Title: EVA1B (Protein eva-1 homolog B), Homo sapiens

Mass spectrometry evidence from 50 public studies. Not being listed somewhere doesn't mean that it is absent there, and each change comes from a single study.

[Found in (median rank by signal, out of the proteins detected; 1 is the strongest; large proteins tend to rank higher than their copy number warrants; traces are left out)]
glomerulus  rank 740 of 1800 (3 studies, 670 to 900)
hTERT-BJ-5ta fibroblasts  rank 860 of 2300 (1 study)
temporal artery  rank 1200 of 4200 (1 study)
occipital artery  rank 1300 of 4200 (1 study)
bile duct  rank 1800 of 4600 (1 study)
glomeruli  rank 1600 of 3800 (2 studies, 560 to 2700)
IMR-90 cells  rank 2400 of 7500 (1 study)
spleen  rank 1700 of 3200 (1 study)
Tig120 fibroblasts  rank 2000 of 3500 (1 study)
dermal fibroblasts  rank 3300 of 7100 (2 studies, 2700 to 4000)
HFF-1 cells  rank 2600 of 4000 (1 study)
cancer-associated fibroblasts  rank 3600 of 6400 (1 study)
articular chondrocytes  rank 4100 of 7200 (1 study)
HMC3 cells  rank 4600 of 8100 (2 studies, 3500 to 5600)
lentoid bodies  rank 4900 of 8700 (1 study)
mammary xenograft tumor (Homo sapiens with Mus musculus)  rank 5100 of 8100 (1 study)
MD55A3 cells  rank 5300 of 7700 (1 study)
PANC-1 cells  rank 5700 of 8500 (2 studies, 5600 to 5800)

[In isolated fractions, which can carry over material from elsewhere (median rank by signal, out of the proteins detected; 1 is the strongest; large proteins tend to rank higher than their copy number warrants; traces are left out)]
cardiac progenitor cells, extracellular vesicles  rank 160 of 1100 (2 studies, 68 to 260)
H1299 cells, extracellular vesicles  rank 140 of 640 (1 study)
trophectoderm stem cells, extracellular vesicles  rank 300 of 2300 (1 study)
SK-OV-3 cells, extracellular vesicles  rank 330 of 1200 (1 study)
OMM2.5 cells, extracellular vesicles  rank 440 of 1600 (1 study)
myoblasts, membranes  rank 640 of 3000 (1 study)
MRC-5 cells, membranes  rank 620 of 2800 (1 study)
ascites, extracellular vesicles  rank 850 of 2900 (1 study)
NLF cells, plasma membrane  rank 1100 of 4300 (1 study)
SH-SY5Y cells, plasma membrane  rank 1200 of 4600 (1 study)
LNCaP cells, extracellular vesicles  rank 1100 of 3800 (1 study)
cerebral cortex, microvessels  rank 1700 of 6100 (1 study)

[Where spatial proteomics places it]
plasma membrane  HEK293 cells

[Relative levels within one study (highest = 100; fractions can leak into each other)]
BT-549 cells 100, HCC1569 cells 54, HCC1187 cells 19, HCC1954 cells 15, down to LCC2 cells 9
MDA-MB-157 cells 100, CAL-51 cells 50, SUM149PT cells 46, HCC1419 cells 42, down to T47D cells 7
fractions of trophectoderm stem cells: extracellular vesicles 100, whole 1

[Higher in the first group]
gefitinib-resistant HCC827/GR vs parental HCC827, in human HCC827 lung adenocarcinoma cells: 3.5x (n=3)
MG132 (from 2 h after infection) vs no MG132, in vaccinia virus infection at 12 h, in human HFFF-TERT fibroblasts: 1.5x (n=3)
1 mM FAC vs untreated, in human Huh7 hepatoma cells: 1.6x (n=4)
10 mM FAC vs untreated, in human Huh7 hepatoma cells: 1.9x (n=4)
1 mM FAC with copper vs untreated, in human Huh7 hepatoma cells: 1.5x (n=4)
Inflachromene (5 days) vs untreated, in proliferative early-passage human IMR90 lung fibroblasts: 1.7x (n=3)
laminar shear stress vs static, in human umbilical vein endothelial cells (HUVEC) cultured under flow or static conditions: 2.4x (n=4)

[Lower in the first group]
leader vs follower subpopulation, in conditioned medium of human H1299 leader subpopulation cells vs conditioned medium of human H1299 follower subpopulation cells: 5.8x (n=4)
rosiglitazone vs solvent control, in adipocytes differentiated in culture from stromal vascular fraction cells of human subcutaneous adipose tissue: 3x (n=7)
HCMV infection (72 h) vs mock, in ZAP knockout cells, in human HFF-1 foreskin fibroblasts: 1.7x (n=4)
iPSC 201B7 vs parental dermal fibroblasts, in human induced pluripotent stem cells 201B7 vs human dermal fibroblasts HDF1388 in culture: quantified only in Fibroblasts (n=3)
JC polyomavirus infection (day 14) vs mock infection, in small extracellular vesicles from the supernatant of human iPSC-derived astrocytes: 1.9x (n=4)
JC polyomavirus infection (day 21) vs mock infection, in small extracellular vesicles from the supernatant of human iPSC-derived astrocytes: 2.1x (n=4)
TNFα and IL-1β stimulation (14 days) vs unstimulated, in small extracellular vesicles from the supernatant of human iPSC-derived astrocytes: 2x (n=5)
hepatocellular carcinoma vs intrahepatic cholangiocarcinoma on normal liver, in fresh-frozen tumour tissue from patients with liver or bile duct cancers: 2.4x (n=6)
100 nM crenolanib vs DMSO control, in extracellular vesicles secreted by human MOLM-14 acute myeloid leukemia cells: 3.5x (n=3)
10 nM crenolanib plus 50 nM HPI-1 vs DMSO control, in extracellular vesicles secreted by human MOLM-14 acute myeloid leukemia cells: 2.7x (n=3)

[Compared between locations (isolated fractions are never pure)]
cancer-associated fibroblasts vs cancer cell lines, in Homo sapiens: 9.4x higher (n=3)
P2 subpopulation vs unfractionated bulk sEVs, in Homo sapiens cardiac progenitor cells extracellular vesicles: 3x higher (n=4)
P1 vs P2 subpopulation, in small extracellular vesicles from human cardiac progenitor cell cultures, SEC-separated: 1.8x lower (n=4)
P3 vs P2 subpopulation, in small extracellular vesicles from human cardiac progenitor cell cultures, SEC-separated: 3.2x lower (n=4)
isolated cerebral vessels vs bulk cortical tissue, in cortical brain tissue of healthy adult humans: quantified only in Isolated vessels (n=4)
extracellular vesicle fraction vs soluble factor fraction, in serum-free conditioned medium of human MRC5 lung fibroblasts: 55x higher (n=5)
extracellular vesicles vs whole cell lysate, in Homo sapiens trophectoderm stem cells: 160x higher (n=6)

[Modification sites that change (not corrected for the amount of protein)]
S152 phosphorylation (Q9NVM1): DYRK1A(WT)-SFB overexpression vs parental, in human RPE-1 retinal pigment epithelial cells: 2.2x higher (n=4)
S152 phosphorylation (Q9NVM1): kinase-dead DYRK1A(K188R)-SFB vs wild-type DYRK1A-SFB overexpression, in human RPE-1 retinal pigment epithelial cells: 2.4x lower (n=4)
T148 phosphorylation (Q9NVM1): monkeypox virus infection (24 h) vs mock, in human foreskin fibroblast HFF-1 cells: 1.9x lower (n=5)
T148 phosphorylation (Q9NVM1): DYRK1A(WT)-SFB overexpression vs parental, in human RPE-1 retinal pigment epithelial cells: 1.9x higher (n=4)
T148 phosphorylation (Q9NVM1): kinase-dead DYRK1A(K188R)-SFB vs wild-type DYRK1A-SFB overexpression, in human RPE-1 retinal pigment epithelial cells: 2.3x lower (n=4)
T158 phosphorylation (Q9NVM1): monkeypox virus infection (24 h) vs mock, in human foreskin fibroblast HFF-1 cells: 1.9x lower (n=5)
T72 phosphorylation (Q9NVM1): DYRK1B-SFB overexpression (doxycycline, 36 h) vs DYRK1B control line, in human RPE1 epithelial cells: 1.5x lower (n=2)
T85 phosphorylation (Q9NVM1): monkeypox virus infection (24 h) vs mock, in human foreskin fibroblast HFF-1 cells: 1.8x lower (n=5)
T85 phosphorylation (Q9NVM1): vvDD-IL2 vaccinia virus infection vs mock, in human PANC-1 pancreatic carcinoma cells: 1.4x lower (n=4)
T94 phosphorylation (Q9NVM1): 2 µM rosiglitazone vs solvent control, in differentiated human SGBS adipocytes at day 12: 3.5x lower (n=4)